NP_001231080.1 (26S protease regulatory subunit 4), Sus scrofa

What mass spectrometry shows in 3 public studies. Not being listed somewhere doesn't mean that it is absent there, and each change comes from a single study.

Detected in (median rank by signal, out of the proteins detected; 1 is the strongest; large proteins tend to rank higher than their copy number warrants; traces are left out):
- muscle satellite cells	no. 760 of 2700 (1 study)
- skeletal muscle (upper arm)	no. 680 of 1600 (1 study)
- skeletal muscle	no. 710 of 1800 (2 studies, 680 to 740)
- skeletal muscle (thigh)	no. 750 of 1700 (1 study)
- heart	no. 840 of 1700 (1 study)